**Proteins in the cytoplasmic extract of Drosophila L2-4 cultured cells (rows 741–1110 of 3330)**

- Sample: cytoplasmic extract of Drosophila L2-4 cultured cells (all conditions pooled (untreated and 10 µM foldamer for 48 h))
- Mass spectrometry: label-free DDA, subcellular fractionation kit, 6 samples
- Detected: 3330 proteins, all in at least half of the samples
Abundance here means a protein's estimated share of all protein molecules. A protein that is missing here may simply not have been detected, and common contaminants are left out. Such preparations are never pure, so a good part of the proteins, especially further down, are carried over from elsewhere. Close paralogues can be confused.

Gene name	Description	Amount (ppm)	Found in
Spn42Dc	Serpin 42Dc, isoform A	120	5/6
rngo	AT13091p	120	5/6
Mtpbeta	acetyl-CoA C-acyltransferase	120	6/6
CG4968	Ubiquitin thioesterase otubain-like	120	5/6
skap	Succinate--CoA ligase	120	6/6
Pgls	Probable 6-phosphogluconolactonase	120	5/6
Vap-33A	VAMP-associated protein 33kDa, isoform A	120	6/6
Uck	Uridine-cytidine kinase	120	6/6
eIF4G	Eukaryotic translation initiation factor 4G1, isoform B	120	6/6
E3	Dihydrolipoyl dehydrogenase	120	6/6
Zpr1	Zinc finger protein ZPR1	120	5/6
Dhx15	ATP-dependent RNA helicase DHX15 homolog	120	6/6
mbf1	Multiprotein Bridging Factor 1	120	5/6
kraken	Probable serine hydrolase	120	5/6
Nrd1	FI23714p1	120	6/6
eIF3a	Eukaryotic translation initiation factor 3 subunit A	120	6/6
Gclc	Glutamate--cysteine ligase	120	6/6
AIMP2	Probable aminoacyl tRNA synthase complex-interacting multifunctional protein 2	120	6/6
Dek	Dek, isoform A	120	6/6
Pep	Zinc finger protein on ecdysone puffs	120	6/6
Gp150	Gp150, isoform E	120	6/6
CHOp24	CHOp24, isoform A	120	6/6
Art4	Probable histone-arginine methyltransferase CARMER	120	6/6
CG32920	RE23139p1	110	5/6
Dmel\CG11857	Protein RER1	110	5/6
Dmel\CG10418	U6 snRNA-associated Sm-like protein LSm2	110	6/6
vih	Ubiquitin-conjugating enzyme E2 C	110	5/6
Atg8a	Autophagy-related 8a, isoform A	110	5/6
CSN6	COP9 signalosome complex subunit 6	110	5/6
Grasp65	Grasp65	110	5/6
Dip-C	Dipeptidase C, isoform A	110	5/6
bor	ATPase family AAA domain-containing protein 3A homolog	110	6/6
Pbgs	Delta-aminolevulinic acid dehydratase	110	5/6
RpS19b	Small ribosomal subunit protein eS19B	110	5/6
wdb	Serine/threonine protein phosphatase 2A regulatory subunit	110	6/6
mora	Cysteine and histidine-rich domain-containing protein morgana	110	6/6
Dmel\CG2064	NADP-retinol dehydrogenase	110	6/6
CSN4	COP9 signalosome complex subunit 4	110	5/6
Alg-2	Apoptosis-linked gene-2	110	6/6
strat	Guanine nucleotide exchange factor MSS4 homolog	110	6/6
AIMP1	AaRS-interacting multifunctional protein 1	110	6/6
Coprox	Oxygen-dependent coproporphyrinogen-III oxidase	110	6/6
Dmel\CG6310	AT03632p	110	6/6
Top2	DNA topoisomerase 2	110	6/6
kst	Karst, isoform E	110	6/6
AGO2	Protein argonaute-2	110	6/6
Oat	Ornithine aminotransferase, mitochondrial	110	6/6
eas	Ethanolamine kinase	110	6/6
Dmel\CG1486	Pyridoxal-dependent decarboxylase domain-containing protein 1	110	5/6
CG13096	Ribosomal L1 domain-containing protein CG13096	110	6/6
Scsalpha1	Succinate--CoA ligase [ADP/GDP-forming] subunit alpha, mitochondrial	110	6/6
Naa40	N-alpha-acetyltransferase 40	110	5/6
Dmel\CG31098	CHK domain-containing protein	110	5/6
EloC	Elongin-C	110	6/6
pit	Probable ATP-dependent RNA helicase pitchoune	110	6/6
G6pd	Glucose-6-phosphate 1-dehydrogenase	110	5/6
AP-1-2beta	AP complex subunit beta	110	6/6
cg7461	Very long-chain specific acyl-CoA dehydrogenase, mitochondrial	110	6/6
Dmel\CG1236	Glyoxylate reductase/hydroxypyruvate reductase	110	5/6
Dmel\CG8545	LD11307p	110	6/6
Dmel\CG12567	LD01937p	110	5/6
BcDNA:LD24586	Ribosome biogenesis regulatory protein	110	5/6
Dmel\CG18178	GH03795p	110	5/6
twf	Twinfilin	110	6/6
PCB	Pyruvate carboxylase	110	6/6
Dmel\CG5934	GEO08385p1	110	5/6
pyd3	Beta-alanine synthase	110	5/6
Sec61alpha	DSec61alpha	110	6/6
Elp5	Elongator complex protein 5	100	5/6
anon-WO0172774.58	LD47970p	100	5/6
Arpc5	Actin-related protein 2/3 complex subunit 5	100	6/6
CG8331-RB	Receptor expression-enhancing protein	100	5/6
nesd	Protein nessun dorma	100	5/6
EMC8-9	ER membrane protein complex subunit 8/9 homolog	100	6/6
asf1	Histone chaperone asf1	100	6/6
SmE	Probable small nuclear ribonucleoprotein E	100	5/6
AP-2alpha	AP-2 complex subunit alpha	100	6/6
PpV	Serine/threonine-protein phosphatase 6 catalytic subunit	100	5/6
larp	La-related protein 1	100	6/6
CG7483	Eukaryotic initiation factor 4A-III	100	6/6
tral	GH08269p	100	6/6
Pp4-19C	Serine/threonine-protein phosphatase 4 catalytic subunit	100	5/6
P5CDh1	Multifunctional fusion protein	100	6/6
eIF5	Eukaryotic translation initiation factor 5	100	6/6
polo	Serine/threonine-protein kinase polo	100	6/6
Glys	Glycogen [starch] synthase	100	6/6
Vta1	Vacuolar protein sorting-associated protein VTA1 homolog	100	6/6
LeuRS	Leucyl-tRNA synthetase	100	6/6
Rpb5	RPB5 homolog	100	6/6
LSm3	U6 snRNA-associated Sm-like protein LSm3	100	5/6
Fam114A	FI01459p	100	5/6
Tap42	LD07294p	100	6/6
Prps	Ribose-phosphate diphosphokinase	99	6/6
VhaAC45	V-type proton ATPase subunit S1	99	6/6
Vps37B	LD45836p	99	6/6
CD98hc	Alpha-glucosidase	99	6/6
S6k	Ribosomal protein S6 kinase	99	6/6
Dad1	Dolichyl-diphosphooligosaccharide--protein glycosyltransferase subunit DAD1	98	5/6
Cka	Connector of kinase to AP-1, isoform G	98	6/6
Dmel\CG17266	Peptidyl-prolyl cis-trans isomerase	98	6/6
Wdfy2	LD41958p	98	6/6
Dmel\CG12279	Sulfurtransferase	98	5/6
LSm1	U6 snRNA-associated Sm-like protein LSm1	97	6/6
Coa7	Cytochrome c oxidase assembly factor 7 homolog	97	5/6
Irp-1A	Citrate hydro-lyase	97	5/6
stai	RH02809p	97	5/6
Smyd5	Histone-lysine N-trimethyltransferase SMYD5	97	6/6
Dmel\CG15432	GEO11163p1	96	4/6
CG2200	Probable alpha-aspartyl dipeptidase	96	5/6
mst	Protein misato	96	6/6
lic	Licorne	96	5/6
SP2637	N-terminal amidohydrolase 1, isoform C	96	5/6
CG33054-RB	ADP-ribose glycohydrolase OARD1	96	5/6
AhcyL1	Adenosylhomocysteinase-like 1	95	5/6
Lam	Lamin Dm0	95	6/6
Dmel\CG3548	Regulatory protein zeste	95	6/6
Fs(2)Ket	Importin subunit beta	95	6/6
Zasp52	PDZ and LIM domain protein Zasp	95	6/6
Hrb98DE	Heterogeneous nuclear ribonucleoprotein A1	95	6/6
Dmel\CG1673	Branched-chain-amino-acid aminotransferase	94	6/6
ATPsynO	ATP synthase subunit O, mitochondrial	94	6/6
Vps28	Vacuolar protein sorting-associated protein 28 homolog	94	6/6
boca	LDLR chaperone boca	94	6/6
LSm-4-RB	U6 snRNA-associated Sm-like protein LSm4	93	5/6
Crk	Adapter molecule Crk	93	5/6
Mpcp	Phosphate carrier protein, mitochondrial	93	6/6
Gmd	GDP-mannose 4,6 dehydratase	92	5/6
san	Probable N-acetyltransferase san	92	6/6
hnRNP	Uncharacterized protein, isoform B	92	6/6
dMEMO	Protein MEMO1	92	5/6
CG9112	Reticulocalbin-3	92	6/6
nst	Phosphoacetylglucosamine mutase	92	5/6
Klp61F	Kinesin-like protein Klp61F	91	6/6
CG32473-RB	Aminopeptidase	91	5/6
Nc73EF	Oxoglutarate dehydrogenase (succinyl-transferring)	91	6/6
Naprt	Nicotinate phosphoribosyltransferase	91	6/6
OstDelta	Dolichyl-diphosphooligosaccharide--protein glycosyltransferase subunit 2	91	6/6
Dmel\CG10286	GH12023p	91	6/6
RpL37A	Large ribosomal subunit protein eL43	90	5/6
Elf	Eukaryotic translation release factor 3, isoform C	90	6/6
Dpit47	DNA polymerase interacting tetratricopeptide repeat-containing, protein of 47 kDa	90	5/6
Prat	Amidophosphoribosyltransferase	90	6/6
Cul2	Cullin 2, isoform A	90	5/6
CG17014	LD01461p	89	5/6
Yod1	Ubiquitin thioesterase Otu1	89	5/6
Mfe2	Peroxisomal multifunctional enzyme type 2	89	6/6
shv	DnaJ homolog shv	89	6/6
VhaAC39-1	V-type proton ATPase subunit d 1	89	6/6
casp	Caspar, isoform C	89	5/6
AdenoK	Adenosine kinase	89	6/6
GstE12	Glutathione S transferase E12, isoform A	88	5/6
alphaSnap	Alpha-soluble NSF attachment protein	87	6/6
Pdhb	Pyruvate dehydrogenase E1 component subunit beta, mitochondrial	87	6/6
Art3	Arginine methyltransferase 3, isoform A	86	5/6
Tina-1	Troponin C-akin-1 protein	86	6/6
Ifrd1	Interferon-related developmental regulator 1	86	5/6
15010468	Haloacid dehalogenase-like hydrolase domain-containing protein 2	86	5/6
alpha-Est7	Carboxylic ester hydrolase	85	6/6
fbl	Fumble, isoform B	85	5/6
sgll	Pyridoxal 5-phosphate synthase	85	6/6
PH4alphaEFB	Procollagen-proline 4-dioxygenase	85	6/6
BcDNA:GH19585	GH19585p	85	5/6
Dmel\CG3909	Uncharacterized protein	84	6/6
EfTuM	Elongation factor Tu	84	6/6
Mcm3	DNA replication licensing factor Mcm3	84	6/6
Galphas	G protein alpha s subunit	84	6/6
Mcm7	DNA replication licensing factor Mcm7	84	6/6
Bsg	Basigin, isoform A	84	5/6
primo-1	Low molecular weight phosphotyrosine protein phosphatase 1	83	5/6
TfIIS	Transcription elongation factor S-II	83	6/6
BcDNA:LD06317	GEO05053p1	83	6/6
Syx1A	Syntaxin-1A	83	5/6
spidey	RH59310p	83	6/6
bur	Glutamine amidotransferase	82	6/6
Dmel\CG14695	IP09589p	82	5/6
26-29-p	26-29kD-proteinase	82	6/6
Dmel\CG6937	RRM domain-containing protein	82	6/6
RhoGAP92B	Rho GTPase-activating protein 92B	82	6/6
dpa	DNA replication licensing factor MCM4	82	6/6
CG15014	THUMP domain-containing protein 1 homolog	82	6/6
CG6073	Protein HGH1 homolog	82	5/6
msps	Protein mini spindles	81	6/6
Arf6	ADP-ribosylation factor 6	81	6/6
SdhA	Succinate dehydrogenase [ubiquinone] flavoprotein subunit, mitochondrial	81	6/6
Srp54k	Signal recognition particle 54 kDa protein	80	6/6
Ssrp	FACT complex subunit Ssrp1	80	6/6
Rab5	Ras-related protein Rab5	80	6/6
Mettl1	tRNA (guanine-N(7)-)-methyltransferase	80	6/6
Ptp61F	Tyrosine-protein phosphatase non-receptor type 61F	80	6/6
ebi	F-box-like/WD repeat-containing protein ebi	79	5/6
Tmem214	AT01533p	79	6/6
Usp7	Ubiquitin carboxyl-terminal hydrolase 7	79	6/6
Ubc4	Ubiquitin-conjugating enzyme E2-22 kDa	79	5/6
Glyp	Glycogen phosphorylase	79	6/6
CG11583	Ribosome biogenesis protein BRX1 homolog	79	6/6
atl	Atlastin	79	6/6
ergic53	Ergic53, isoform A	79	6/6
PPP4R2r	Serine/threonine-protein phosphatase 4 regulatory subunit 2	78	6/6
ras	Inosine-5'-monophosphate dehydrogenase	78	6/6
lig	Protein lingerer	78	6/6
Dmel\CG10376	SD03870p	78	5/6
Nup50	Nuclear pore complex protein Nup50	78	6/6
LKR	Lysine ketoglutarate reductase/saccharopine dehydrogenase, isoform A	78	6/6
Vps4	Vesicle-fusing ATPase	77	6/6
Mcm5	DNA replication licensing factor Mcm5	77	6/6
CG8810	GEO02273p1	77	5/6
vls	Protein valois	77	5/6
CSN3	COP9 signalosome complex subunit 3	77	5/6
Akt	RAC serine/threonine-protein kinase	77	5/6
DCTN2-p50	Dynactin subunit 2	77	6/6
CG17556-RA	ER membrane protein complex subunit 2	77	6/6
Amun	Amun, isoform A	76	6/6
Apf	Bis(5-nucleosyl)-tetraphosphatase [asymmetrical]	76	5/6
Mms19	MMS19 nucleotide excision repair protein	76	5/6
Aats-leu	Leucyl-tRNA synthetase	76	6/6
rush	Pleckstrin homology domain-containing family F member 1 homolog	76	5/6
mago	Protein mago nashi	76	6/6
RfC38	Replication factor C 38kD subunit, isoform A	76	6/6
tws	Protein phosphatase PP2A 55 kDa regulatory subunit	76	6/6
Dmel\CG9281	ATP-binding cassette sub-family F member 2	76	6/6
Aldh-III	Aldehyde dehydrogenase	75	6/6
Polr2G	DNA-directed RNA polymerase II subunit RPB7	75	6/6
Klp10A	Kinesin-like protein Klp10A	75	6/6
Dmel\CG6567	palmitoyl-protein hydrolase	75	5/6
CG32500	NFU1 iron-sulfur cluster scaffold homolog, mitochondrial	75	6/6
Hibadh	3-hydroxyisobutyrate dehydrogenase, mitochondrial	74	6/6
Mocs3	Adenylyltransferase and sulfurtransferase MOCS3	74	5/6
Dmel\CG6013	GH10002p	74	6/6
Pgm1	Phosphoglucomutase 1	74	6/6
Prp19	Pre-mRNA-processing factor 19	74	6/6
Dera	2-deoxy-D-ribose 5-phosphate aldolase	74	5/6
Srp68	Signal recognition particle subunit SRP68	74	6/6
CG18238	GH28815p	73	6/6
Tbce	Tubulin-specific chaperone E	73	5/6
Fis1	Mitochondrial fission 1 protein	73	5/6
Abp1	Drebrin-like protein	73	5/6
Dmel\CG18547	IP11040p	73	5/6
PAPLA1	LD21067p	73	5/6
GstD5	Glutathione S-transferase D5	73	6/6
AP-1mu	Adaptor protein complex 1, mu subunit	72	5/6
CNPYb	Canopy b	72	6/6
Dmel\CG2246	GH05377p	72	6/6
nero	Deoxyhypusine hydroxylase	72	5/6
Chmp1	Charged multivesicular body protein 1, isoform A	72	6/6
Rae1	Protein Rae1	72	6/6
Trap1	Heat shock protein 75 kDa, mitochondrial	72	6/6
Nup358	E3 SUMO-protein ligase RanBP2	72	6/6
pr	6-pyruvoyl tetrahydrobiopterin synthase	72	5/6
Dmel\CG9953	Serine protease K12H4.7	72	6/6
Dsp1	High mobility group protein DSP1	72	6/6
Gel	Gelsolin	72	5/6
Cg17746	protein-serine/threonine phosphatase	72	6/6
Jasper	JIL-1 anchoring and stabilizing protein, isoform A	71	6/6
Rap2l	Small monomeric GTPase	71	5/6
Gpdh1	Glycerol-3-phosphate dehydrogenase [NAD(+)], cytoplasmic	71	5/6
Arl8	ADP-ribosylation factor-like protein 8	71	6/6
PP2A-B	Serine/threonine protein phosphatase 2A regulatory subunit	71	5/6
Dmel\CG8778	SD19268p	71	6/6
Sil1	Nucleotide exchange factor Sil1	71	6/6
Sec61beta	Protein transport protein Sec61 subunit beta	70	6/6
CG1307	Probable peptidyl-tRNA hydrolase 2	70	5/6
mats	MOB kinase activator-like 1	70	5/6
RfC4	Replication factor C subunit 2	70	6/6
sau	Golgi phosphoprotein 3 homolog sauron	70	5/6
Dmel\CG13220	GEO09659p1	70	6/6
GM130	Golgi matrix protein 130 kD	70	6/6
lqf	Liquid facets, isoform G	70	5/6
qkr58E-2	Quaking related 58E-2, isoform A	70	6/6
Rfk	Putative riboflavin kinase	70	5/6
DENR	Density-regulated protein homolog	70	6/6
GstO1	Glutathione S transferase O1	70	5/6
SH3PX1	Sorting nexin	69	5/6
Kyat	FI04487p	69	6/6
Bub3	Bub3, isoform A	69	6/6
l(1)G0334	Pyruvate dehydrogenase E1 component subunit alpha	69	6/6
Nubp1	Cytosolic Fe-S cluster assembly factor Nubp1 homolog	69	5/6
Ccs	Superoxide dismutase	69	5/6
unc-45	FI21225p1	69	6/6
fray	Non-specific serine/threonine protein kinase	69	6/6
Dmel\CG12909	CG12909 protein	69	6/6
Pfdn5	Probable prefoldin subunit 5	68	5/6
Idh3b	Isocitric dehydrogenase subunit beta	68	6/6
Dsor1	Dual specificity mitogen-activated protein kinase kinase dSOR1	68	5/6
UbcE2M	Nedd8-conjugating enzyme UbcE2M	68	5/6
Bdbt	Protein Bride of doubletime	68	5/6
Lasp	LIM and SH3 domain protein Lasp	68	6/6
dHYPK	GEO07882p1	68	6/6
Snx3	Sorting nexin-3	68	5/6
Dmel\CG15717	CG15717-PA	68	5/6
r	Multifunctional protein r	67	5/6
Dmel\CG31548	Ketoreductase domain-containing protein	67	6/6
Pfas	Phosphoribosylformylglycinamidine synthase	67	5/6
Stat92E	Signal transducer and transcription activator	66	5/6
Dmel\CG9596	tRNA (adenine(58)-N(1))-methyltransferase non-catalytic subunit TRM6	66	5/6
Pex19	Peroxin-19	66	5/6
iPLA2-VIA	Phospholipase A(2)	66	6/6
Dmel\CG6195	AT06125p	66	6/6
Stam	Jak pathway signal transduction adaptor molecule	66	6/6
CycT	Cyclin-T	66	6/6
Dmel\CG9135	CG9135 protein	65	6/6
Srp72	Signal recognition particle subunit SRP72	65	6/6
Elp4	Elongator complex protein 4	65	5/6
Fundc1	RE45833p	65	6/6
CG30185	AaRS-interacting multifunctional protein 3	65	6/6
CG9286	Protein BCCIP homolog	64	6/6
CG5412	Esterase CG5412	64	6/6
Dmel\CG10973	LD28549p	64	5/6
COX4	Cytochrome c oxidase subunit 4	64	6/6
Gmppa	Mannose-1-phosphate guanylyltransferase regulatory subunit alpha	64	5/6
RalGPS	LD24677p	64	4/6
CCG31673	Glyoxylate reductase/hydroxypyruvate reductase	64	6/6
Fen1	Flap endonuclease 1	64	6/6
Tom40	Mitochondrial import receptor subunit TOM40 homolog 1	63	6/6
l(2)gl	Lethal(2) giant larvae protein	63	6/6
galla-2	MIP18 family protein galla-2	63	6/6
Hykk	Hydroxylysine kinase	63	5/6
Dmel\CG18596	LP02352p	62	5/6
Fmo-2	Flavin-containing monooxygenase	62	5/6
UQCR-6.4	GEO11443p1	62	6/6
wuho	tRNA (guanine-N(7)-)-methyltransferase non-catalytic subunit wuho	62	6/6
Ech1		61	6/6
Sms	RE15265p	61	5/6
Paf-AHalpha	Platelet-activating factor acetylhydrolase IB subunit beta homolog	61	5/6
Vamp7	Vesicle-associated membrane protein 7	61	6/6
Pdcd4	Programmed cell death protein 4	61	6/6
Acbp1	Acyl-CoA binding protein 1, isoform A	61	5/6
CG5033	Ribosome biogenesis protein BOP1 homolog	61	6/6
flfl	Serine/threonine-protein phosphatase 4 regulatory subunit 3	61	5/6
PhLP3	Phosducin-like protein 3	61	5/6
Dmel\CG11882	FI15955p1	60	5/6
gh06087	Uncharacterized protein, isoform A	60	5/6
SkpA	GEO01111p1	60	6/6
Nop60B	H/ACA ribonucleoprotein complex subunit 4	60	6/6
l(1)G0004	RNA-binding protein pno1	60	6/6
Syx7	LD23667p	60	6/6
Dmel\CG3223	GH08043p	59	5/6
Dmel\CG9330	ATP-binding cassette sub-family F member 3	59	6/6
Srp19	Signal recognition particle 19 kDa protein	59	5/6
MCTS1	Malignant T-cell-amplified sequence 1 homolog	59	6/6
Sec22	EG:34F3.8 protein	59	6/6
Ns1	Guanine nucleotide-binding protein-like 3 homolog	59	6/6
Ufc1	Ubiquitin-fold modifier-conjugating enzyme 1	59	5/6
BG:DS09217.4	Leucine carboxyl methyltransferase 1	59	5/6
Ilk	Integrin linked kinase, isoform A	59	6/6
RFeSP	Cytochrome b-c1 complex subunit Rieske, mitochondrial	59	6/6
Dmel\CG17493	Uncharacterized protein, isoform B	58	5/6
MRP	Multidrug-Resistance like protein 1, isoform H	58	6/6
Gnpda	Glucosamine-6-phosphate deaminase	58	5/6
Cpsf5	Cleavage and polyadenylation specificity factor subunit 5	58	6/6
Dmel\CG8149	LD31448p	58	6/6
O-fut1	GDP-fucose protein O-fucosyltransferase 1	58	6/6
Ced-12	Ced-12	58	6/6
pths	ATP-dependent RNA helicase DDX47	58	6/6
pix	Protein Pixie	58	6/6
Roe1	GrpE protein homolog, mitochondrial	58	6/6
Dmel\CG14480	AT07420p	57	5/6
Vps2	RH72336p	57	6/6
GstE11	Glutathione S transferase E11, isoform A	57	5/6
Mpi	Mannose-6-phosphate isomerase	57	5/6
Papss	LD25351p	57	5/6
smid	Smallminded protein	57	6/6
Dmel\CG4872	Ketimine reductase mu-crystallin	56	5/6
CG9132	NECAP-like protein CG9132	56	6/6
su(r)	Dihydropyrimidine dehydrogenase	56	5/6
RagC-D	GH16429p	56	5/6
Trm1	tRNA (guanine(26)-N(2))-dimethyltransferase	56	6/6
cass	Apoptosis inhibitor 5 homolog	56	6/6
Nubp2	Cytosolic Fe-S cluster assembly factor Nubp2 homolog	56	5/6
Atg4a	Cysteine protease	56	5/6
Non1	Nucleolar GTP-binding protein 1	56	6/6